Title: ACC1 – Acetyl-CoA carboxylase 1, Arabidopsis thaliana

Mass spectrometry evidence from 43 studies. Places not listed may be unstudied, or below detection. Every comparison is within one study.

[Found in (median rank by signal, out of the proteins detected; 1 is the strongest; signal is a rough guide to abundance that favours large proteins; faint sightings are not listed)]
* leaf epidermis  #160 of 3700 (1 study)
* leaf epidermis (Arabidopsis thaliana with Fusarium graminearum)  #180 of 3600 (1 study)
* root  #980 of 6600 (5 studies, 400 to 1800)
* shoot  #1300 of 4400 (5 studies, 920 to 2300)
* seed  #1700 of 7800 (1 study)
* seedling  #1300 of 4300 (15 studies, middle half 940 to 1800)
* embryo  #1000 of 1900 (1 study)
* dry seed  #1300 of 2800 (1 study)
* whole plant  #1700 of 4600 (5 studies, 800 to 4600)
* leaf  #1500 of 3100 (5 studies, 690 to 1700)
* rosette  #1700 of 4000 (2 studies, 1400 to 2000)

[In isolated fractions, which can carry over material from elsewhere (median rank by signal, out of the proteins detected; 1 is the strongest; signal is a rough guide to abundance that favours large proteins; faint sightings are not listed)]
* cotyledon, soluble fraction  #260 of 1800 (1 study)
* seed, polysomes  #480 of 5300 (1 study)
* seed, monosomes  #560 of 6300 (1 study)
* inflorescence, nuclei-enriched extract  #620 of 3200 (1 study)

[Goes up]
* bpg2 mutant with heterozygous uS10c deletion vs wild type, in 3-day-old Arabidopsis thaliana seedlings: 2.4-fold (n=3)
* rof1 rof2 double mutant vs wild type, both at 22 °C, in rof1 rof2 double mutant Arabidopsis thaliana seedlings vs wild-type Arabidopsis thaliana seedlings: 2-fold (n=3)
* lincomycin vs untreated, in Col-0, in 6-day-old Arabidopsis thaliana Col-0 seedlings: 1.7-fold (n=3)
* lincomycin vs untreated, in gun1-102 mutant, in 6-day-old Arabidopsis thaliana gun1-102 mutant seedlings: 1.7-fold (n=3)
* nitrogen starvation vs control with nitrogen, in atg5 knockout, in Arabidopsis thaliana plants: 2.1-fold (n=4)

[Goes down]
* simultaneous copper and iron deficiency vs control, in rosette leaves of hydroponically grown Arabidopsis thaliana Col-0 plants: 2.1-fold (n=4)

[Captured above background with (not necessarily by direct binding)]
* FER-GFP pull-down vs Lti6b-GFP pull-down, both Silwet mock treated, in anti-GFP pull-downs from rosettes of 5-week-old Arabidopsis thaliana Col-0 plants: 2.2-fold (n=4)
* SWP73A-YFP pull-down vs YFP-only control, in anti-GFP pull-downs from three-week-old Arabidopsis thaliana plants: 6-fold (n=6)
* Turbo-FMT pull-down vs Turbo-YFP pull-down, in streptavidin pull-downs of biotinylated proteins from Arabidopsis thaliana seedlings: 3.7-fold (n=3)
* TurboID-ROP6 pull-down vs TurboID-YFP alone, both IAA-treated, in streptavidin pull-downs from 7-day-old Arabidopsis thaliana seedlings expressing TurboID-Venus-ROP6 vs streptavidin pull-downs from 7-day-old Arabidopsis thaliana seedlings expressing TurboID-YFP: 9.6-fold (n=3)